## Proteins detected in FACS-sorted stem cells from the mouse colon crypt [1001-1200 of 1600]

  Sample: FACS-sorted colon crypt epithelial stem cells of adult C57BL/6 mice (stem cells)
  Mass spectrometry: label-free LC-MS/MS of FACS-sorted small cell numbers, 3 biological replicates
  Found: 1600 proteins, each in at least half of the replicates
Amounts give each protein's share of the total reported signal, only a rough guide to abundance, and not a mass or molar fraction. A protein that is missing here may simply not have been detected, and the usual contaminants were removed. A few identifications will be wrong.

1001. Nucks1 – Nuclear ubiquitous casein and cyclin-dependent kinase substrate 1 [Q80XU3]  70 ppm
1002. Bcat2 – Branched-chain-amino-acid aminotransferase, mitochondrial [O35855]  70 ppm
1003. Myo18a – Unconventional myosin-XVIIIa [Q9JMH9]  70 ppm
1004. Eif5b – Eukaryotic translation initiation factor 5B [Q05D44]  70 ppm
1005. Ahcyl2 – Putative adenosylhomocysteinase 3 [Q68FL4]  70 ppm
1006. Rad23b – UV excision repair protein RAD23 homolog B [P54728]  70 ppm
1007. Blvra – Biliverdin reductase A [Q9CY64]  70 ppm
1008. Poldip3 – Polymerase delta-interacting protein 3 [Q8BG81]  70 ppm
1009. Pof1b – Protein POF1B [Q8K4L4]  70 ppm
1010. Hmgcl – Hydroxymethylglutaryl-CoA lyase, mitochondrial [P38060]  69 ppm
1011. Sumo1 – Small ubiquitin-related modifier 1 [P63166]  69 ppm
1012. Ndufb7 – NADH dehydrogenase [ubiquinone] 1 beta subcomplex subunit 7 [Q9CR61]  69 ppm
1013. Mrps22 – Small ribosomal subunit protein mS22 [Q9CXW2]  69 ppm
1014. Sfxn1 – Sideroflexin-1 [Q99JR1]  69 ppm
1015. Sars1 – Serine--tRNA ligase, cytoplasmic [P26638]  69 ppm
1016. Acox1 – Peroxisomal acyl-coenzyme A oxidase 1 [Q9R0H0]  69 ppm
1017. Eml4 – Echinoderm microtubule-associated protein-like 4 [Q3UMY5]  69 ppm
1018. Snrpg – Small nuclear ribonucleoprotein G [P62309]  69 ppm
1019. Rhoa/Rhoc – Transforming protein RhoA [Q9QUI0]  69 ppm
1020. Rpl22l1 – Ribosomal protein eL22-like 1 [Q9D7S7]  68 ppm
1021. Ppid – Peptidyl-prolyl cis-trans isomerase D [Q9CR16]  68 ppm
1022. Rnps1 – RNA-binding protein with serine-rich domain 1 [Q99M28]  68 ppm
1023. Snx5 – Sorting nexin-5 [Q9D8U8]  68 ppm
1024. Slc25a10 – Mitochondrial dicarboxylate carrier [Q9QZD8]  68 ppm
1025. Septin2 – Septin-2 [P42208]  68 ppm
1026. Slc3a2 – Amino acid transporter heavy chain SLC3A2 [P10852]  68 ppm
1027. Fam234a – Protein FAM234A [Q8C0Z1]  67 ppm
1028. Khdrbs1 – KH domain-containing, RNA-binding, signal transduction-associated protein 1 [Q60749]  67 ppm
1029. Pfas – Phosphoribosylformylglycinamidine synthase [Q5SUR0]  67 ppm
1030. Arhgap1 – Rho GTPase-activating protein 1 [Q5FWK3]  67 ppm
1031. Casp1 – Caspase-1 [P29452]  67 ppm
1032. Nup93 – Nuclear pore complex protein Nup93 [Q8BJ71]  67 ppm
1033. Dnm1l – Dynamin-1-like protein [Q8K1M6]  67 ppm
1034. Rab5c – Ras-related protein Rab-5C [P35278]  66 ppm
1035. Anxa7 – Annexin A7 [Q07076]  66 ppm
1036. As3mt – Arsenite methyltransferase [Q91WU5]  66 ppm
1037. Tomm70 – Mitochondrial import receptor subunit TOM70 [Q9CZW5]  66 ppm
1038. Fdps – Farnesyl pyrophosphate synthase [Q920E5]  66 ppm
1039. Afdn – Afadin [Q9QZQ1]  66 ppm
1040. Gspt1/Gspt2 – Eukaryotic peptide chain release factor GTP-binding subunit ERF3A [Q8R050]  66 ppm
1041. Ubqln1 – Ubiquilin-1 [Q8R317]  65 ppm
1042. Mri1 – Methylthioribose-1-phosphate isomerase [Q9CQT1]  65 ppm
1043. Sub1 – Activated RNA polymerase II transcriptional coactivator p15 [P11031]  65 ppm
1044. Tes – Testin [P47226]  65 ppm
1045. Mtpn – Myotrophin [P62774]  65 ppm
1046. Nipsnap3b – Protein NipSnap homolog 3B [Q9CQE1]  65 ppm
1047. Smu1 – WD40 repeat-containing protein SMU1 [Q3UKJ7]  64 ppm
1048. Psmb10 – Proteasome subunit beta type-10 [O35955]  64 ppm
1049. Vim – Vimentin [P20152]  64 ppm
1050. Eif2s2 – Eukaryotic translation initiation factor 2 subunit 2 [Q99L45]  64 ppm
1051. Mars1 – Methionine--tRNA ligase, cytoplasmic [Q68FL6]  64 ppm
1052. Uap1 – UDP-N-acetylhexosamine pyrophosphorylase [Q91YN5]  64 ppm
1053. Picalm – Phosphatidylinositol-binding clathrin assembly protein [Q7M6Y3]  64 ppm
1054. Ndufb9 – NADH dehydrogenase [ubiquinone] 1 beta subcomplex subunit 9 [Q9CQJ8]  64 ppm
1055. Lrrc47 – Leucine-rich repeat-containing protein 47 [Q505F5]  64 ppm
1056. APEH_MOUSE – Acylamino-acid-releasing enzyme  63 ppm
1057. Noxa1 – NADPH oxidase activator 1 [Q8CJ00]  63 ppm
1058. Kpna2 – Importin subunit alpha-1 [P52293]  63 ppm
1059. Actr2 – Actin-related protein 2 [P61161]  63 ppm
1060. Hsd17b12 – Very-long-chain 3-oxoacyl-CoA reductase [O70503]  63 ppm
1061. Ubap2 – Ubiquitin-associated protein 2 [Q91VX2]  63 ppm
1062. Dazap1 – DAZ-associated protein 1 [Q9JII5]  62 ppm
1063. Znf207 – BUB3-interacting and GLEBS motif-containing protein ZNF207 [Q9JMD0]  62 ppm
1064. Gstt2 – Glutathione S-transferase theta-2 [Q61133]  62 ppm
1065. Papss1 – Bifunctional 3'-phosphoadenosine 5'-phosphosulfate synthase 1 [Q60967]  62 ppm
1066. Ttc38 – Tetratricopeptide repeat protein 38 [A3KMP2]  62 ppm
1067. Gstm2 – Glutathione S-transferase Mu 2 [P15626]  62 ppm
1068. Pura – Transcriptional activator protein Pur-alpha [P42669]  62 ppm
1069. Anp32e – Acidic leucine-rich nuclear phosphoprotein 32 family member E [P97822]  62 ppm
1070. Cnpy2 – Protein canopy homolog 2 [Q9QXT0]  62 ppm
1071. Rtn4 – Reticulon-4 [Q99P72]  62 ppm
1072. Dnajb11 – DnaJ homolog subfamily B member 11 [Q99KV1]  61 ppm
1073. Cisd1 – CDGSH iron-sulfur domain-containing protein 1 [Q91WS0]  61 ppm
1074. Mrpl40 – Large ribosomal subunit protein mL40 [Q9Z2Q5]  61 ppm
1075. Ckap4 – Cytoskeleton-associated protein 4 [Q8BMK4]  61 ppm
1076. Pmpca – Mitochondrial-processing peptidase subunit alpha [Q9DC61]  60 ppm
1077. Prpf40a – Pre-mRNA-processing factor 40 homolog A [Q9R1C7]  60 ppm
1078. Gusb – Beta-glucuronidase [P12265]  60 ppm
1079. Mrpl28 – Large ribosomal subunit protein bL28m [Q9D1B9]  60 ppm
1080. Sec23b – Protein transport protein Sec23B [Q9D662]  60 ppm
1081. Fkbp3 – Peptidyl-prolyl cis-trans isomerase FKBP3 [Q62446]  60 ppm
1082. Clpp – ATP-dependent Clp protease proteolytic subunit, mitochondrial [O88696]  60 ppm
1083. Klc4 – Kinesin light chain 4 [Q9DBS5]  60 ppm
1084. Csde1 – Cold shock domain-containing protein E1 [Q91W50]  60 ppm
1085. Tpd52 – Tumor protein D52 [Q62393]  59 ppm
1086. Glrx – Glutaredoxin-1 [Q9QUH0]  59 ppm
1087. Cdc5l – Cell division cycle 5-like protein [Q6A068]  59 ppm
1088. Xpo1 – Exportin-1 [Q6P5F9]  59 ppm
1089. Ndufs8 – NADH dehydrogenase [ubiquinone] iron-sulfur protein 8, mitochondrial [Q8K3J1]  59 ppm
1090. Gpd1l – Glycerol-3-phosphate dehydrogenase 1-like protein [Q3ULJ0]  59 ppm
1091. Slc25a24 – Mitochondrial adenyl nucleotide antiporter SLC25A24 [Q8BMD8]  59 ppm
1092. Septin9 – Septin-9 [Q80UG5]  58 ppm
1093. Tnpo1/Tnpo2 – Transportin-1 [Q8BFY9]  58 ppm
1094. Tjp1 – Tight junction protein 1 [P39447]  58 ppm
1095. Hnrnpul1 – Heterogeneous nuclear ribonucleoprotein U-like protein 1 [Q8VDM6]  58 ppm
1096. Cand1 – Cullin-associated NEDD8-dissociated protein 1 [Q6ZQ38]  58 ppm
1097. Uso1 – General vesicular transport factor p115 [Q9Z1Z0]  58 ppm
1098. Naxd – ATP-dependent (S)-NAD(P)H-hydrate dehydratase [Q9CZ42]  58 ppm
1099. Jpt2 – Jupiter microtubule associated homolog 2 [Q6PGH2]  58 ppm
1100. Ube2k – Ubiquitin-conjugating enzyme E2 K [P61087]  58 ppm
1101. Bcas2 – Pre-mRNA-splicing factor SPF27 [Q9D287]  58 ppm
1102. Baz1b – Tyrosine-protein kinase BAZ1B [Q9Z277]  58 ppm
1103. Ociad1 – OCIA domain-containing protein 1 [Q9CRD0]  58 ppm
1104. Tmed9 – Transmembrane emp24 domain-containing protein 9 [Q99KF1]  58 ppm
1105. Arpc5 – Actin-related protein 2/3 complex subunit 5 [Q9CPW4]  57 ppm
1106. Ndufs2 – NADH dehydrogenase [ubiquinone] iron-sulfur protein 2, mitochondrial [Q91WD5]  57 ppm
1107. Aldh3a2 – Aldehyde dehydrogenase family 3 member A2 [P47740]  57 ppm
1108. Ppm1g – Protein phosphatase 1G [Q61074]  57 ppm
1109. Fis1 – Mitochondrial fission 1 protein [Q9CQ92]  57 ppm
1110. Got1 – Aspartate aminotransferase, cytoplasmic [P05201]  57 ppm
1111. Mat2b – Methionine adenosyltransferase 2 subunit beta [Q99LB6]  57 ppm
1112. Parp1 – Poly [ADP-ribose] polymerase 1 [P11103]  57 ppm
1113. Mrpl11 – Large ribosomal subunit protein uL11m [Q9CQF0]  56 ppm
1114. Psip1 – PC4 and SFRS1-interacting protein [Q99JF8]  56 ppm
1115. Coa3 – Cytochrome c oxidase assembly factor 3 homolog, mitochondrial [Q9D2R6]  56 ppm
1116. Scrib – Protein scribble homolog [Q80U72]  56 ppm
1117. Septin11 – Septin-11 [Q8C1B7]  56 ppm
1118. Aldh4a1 – Delta-1-pyrroline-5-carboxylate dehydrogenase, mitochondrial [Q8CHT0]  56 ppm
1119. Psme3 – Proteasome activator complex subunit 3 [P61290]  56 ppm
1120. Rps6ka3 – Ribosomal protein S6 kinase alpha-3 [P18654]  56 ppm
1121. Msh6 – DNA mismatch repair protein Msh6 [P54276]  56 ppm
1122. Ndufb5 – NADH dehydrogenase [ubiquinone] 1 beta subcomplex subunit 5, mitochondrial [Q9CQH3]  56 ppm
1123. Arfgap3 – ADP-ribosylation factor GTPase-activating protein 3 [Q9D8S3]  55 ppm
1124. Glrx3 – Glutaredoxin-3 [Q9CQM9]  55 ppm
1125. Cnn1 – Calponin-1 [Q08091]  55 ppm
1126. Tsfm – Elongation factor Ts, mitochondrial [Q9CZR8]  55 ppm
1127. Naxe – NAD(P)H-hydrate epimerase [Q8K4Z3]  55 ppm
1128. Scfd1 – Sec1 family domain-containing protein 1 [Q8BRF7]  55 ppm
1129. Acss2 – Acetyl-coenzyme A synthetase, cytoplasmic [Q9QXG4]  55 ppm
1130. Galnt7 – N-acetylgalactosaminyltransferase 7 [Q80VA0]  54 ppm
1131. Gmps – GMP synthase [glutamine-hydrolyzing] [Q3THK7]  54 ppm
1132. Otub1 – Ubiquitin thioesterase OTUB1 [Q7TQI3]  54 ppm
1133. Ctbp1 – C-terminal-binding protein 1 [O88712]  54 ppm
1134. Ipo7 – Importin-7 [Q9EPL8]  53 ppm
1135. Pdia5 – Protein disulfide-isomerase A5 [Q921X9]  53 ppm
1136. Ddx42 – ATP-dependent RNA helicase DDX42 [Q810A7]  53 ppm
1137. Nras/Hras – GTPase NRas [P08556]  53 ppm
1138. Sec22b – Vesicle-trafficking protein SEC22b [O08547]  53 ppm
1139. Smarca5 – SWI/SNF-related matrix-associated actin-dependent regulator of chromatin subfamily A member 5 [Q91ZW3]  53 ppm
1140. Clpx – ATP-dependent clpX-like chaperone, mitochondrial [Q9JHS4]  53 ppm
1141. Ubxn1 – UBX domain-containing protein 1 [Q922Y1]  53 ppm
1142. Vps35 – Vacuolar protein sorting-associated protein 35 [Q9EQH3]  52 ppm
1143. Mylk – Myosin light chain kinase, smooth muscle [Q6PDN3]  52 ppm
1144. Cnn3 – Calponin-3 [Q9DAW9]  52 ppm
1145. Bcl2l14 – Apoptosis facilitator Bcl-2-like protein 14 [Q9CPT0]  52 ppm
1146. Nsf – Vesicle-fusing ATPase [P46460]  52 ppm
1147. Hexb – Beta-hexosaminidase subunit beta [P20060]  52 ppm
1148. Txndc12 – Thioredoxin domain-containing protein 12 [Q9CQU0]  52 ppm
1149. Snx2 – Sorting nexin-2 [Q9CWK8]  52 ppm
1150. Mrpl46 – Large ribosomal subunit protein mL46 [Q9EQI8]  52 ppm
1151. Aars1 – Alanine--tRNA ligase, cytoplasmic [Q8BGQ7]  51 ppm
1152. Skt – Sickle tail protein [A2AQ25]  51 ppm
1153. Ddi2 – Protein DDI1 homolog 2 [A2ADY9]  51 ppm
1154. Ciapin1 – Anamorsin [Q8WTY4]  51 ppm
1155. Gmppb – Mannose-1-phosphate guanylyltransferase catalytic subunit beta [Q8BTZ7]  51 ppm
1156. Bzw1 – eIF5-mimic protein 2 [Q9CQC6]  51 ppm
1157. Srprb – Signal recognition particle receptor subunit beta [P47758]  51 ppm
1158. Tm9sf4 – Transmembrane 9 superfamily member 4 [Q8BH24]  51 ppm
1159. Gatad2a – Transcriptional repressor p66 alpha [Q8CHY6]  51 ppm
1160. Aldh6a1 – Methylmalonate-semialdehyde/malonate-semialdehyde dehydrogenase [acylating], mitochondrial [Q9EQ20]  51 ppm
1161. Bphl – Serine hydrolase BPHL [Q8R164]  51 ppm
1162. Atxn2l – Ataxin-2-like protein [Q7TQH0]  51 ppm
1163. Polr2b – DNA-directed RNA polymerase II subunit RPB2 [Q8CFI7]  51 ppm
1164. Rab18 – Ras-related protein Rab-18 [P35293]  50 ppm
1165. Nudt21 – Cleavage and polyadenylation specificity factor subunit 5 [Q9CQF3]  50 ppm
1166. Eps8l3 – Epidermal growth factor receptor kinase substrate 8-like protein 3 [Q91WL0]  50 ppm
1167. Smarcc1 – SWI/SNF complex subunit SMARCC1 [P97496]  49 ppm
1168. Eif5 – Eukaryotic translation initiation factor 5 [P59325]  49 ppm
1169. Ralb – Ras-related protein Ral-B [Q9JIW9]  49 ppm
1170. Srp68 – Signal recognition particle subunit SRP68 [Q8BMA6]  49 ppm
1171. Pdcd4 – Programmed cell death protein 4 [Q61823]  49 ppm
1172. Stim1 – Stromal interaction molecule 1 [P70302]  49 ppm
1173. Lars2 – Probable leucine--tRNA ligase, mitochondrial [Q8VDC0]  49 ppm
1174. Clta – Clathrin light chain A [O08585]  49 ppm
1175. Igf2bp2 – Insulin-like growth factor 2 mRNA-binding protein 2 [Q5SF07]  49 ppm
1176. Psmd4 – 26S proteasome non-ATPase regulatory subunit 4 [O35226]  49 ppm
1177. Iqgap2 – Ras GTPase-activating-like protein IQGAP2 [Q3UQ44]  49 ppm
1178. ADSV_MOUSE – Adseverin  49 ppm
1179. Mtch2 – Mitochondrial carrier homolog 2 [Q791V5]  49 ppm
1180. Vps4b – Vacuolar protein sorting-associated protein 4B [P46467]  49 ppm
1181. Plxnb2 – Plexin-B2 [B2RXS4]  48 ppm
1182. Smarcd2 – SWI/SNF-related matrix-associated actin-dependent regulator of chromatin subfamily D member 2 [Q99JR8]  48 ppm
1183. Gnb1 – Guanine nucleotide-binding protein G(I)/G(S)/G(T) subunit beta-1 [P62874]  48 ppm
1184. Prrc2c – Protein PRRC2C [Q3TLH4]  48 ppm
1185. Aldh5a1 – Succinate-semialdehyde dehydrogenase, mitochondrial [Q8BWF0]  48 ppm
1186. Mrpl23 – Large ribosomal subunit protein uL23m [O35972]  48 ppm
1187. Psmd1 – 26S proteasome non-ATPase regulatory subunit 1 [Q3TXS7]  47 ppm
1188. Ptbp3 – Polypyrimidine tract-binding protein 3 [Q8BHD7]  47 ppm
1189. Bub3 – Mitotic checkpoint protein BUB3 [Q9WVA3]  47 ppm
1190. Arpc2 – Actin-related protein 2/3 complex subunit 2 [Q9CVB6]  47 ppm
1191. Sae1 – SUMO-activating enzyme subunit 1 [Q9R1T2]  47 ppm
1192. Mrpl50 – Large ribosomal subunit protein mL50 [Q8VDT9]  47 ppm
1193. Galm – Galactose mutarotase [Q8K157]  47 ppm
1194. NUP53_MOUSE – Nucleoporin NUP53  47 ppm
1195. Emd – Emerin [O08579]  47 ppm
1196. Ddx39a – ATP-dependent RNA helicase DDX39A [Q8VDW0]  47 ppm
1197. Htra2 – Serine protease HTRA2, mitochondrial [Q9JIY5]  46 ppm
1198. Nop2 – 28S rRNA (cytosine-C(5))-methyltransferase [Q922K7]  46 ppm
1199. Aldh1a1 – Aldehyde dehydrogenase 1A1 [P24549]  46 ppm
1200. Ergic1 – Endoplasmic reticulum-Golgi intermediate compartment protein 1 [Q9DC16]  46 ppm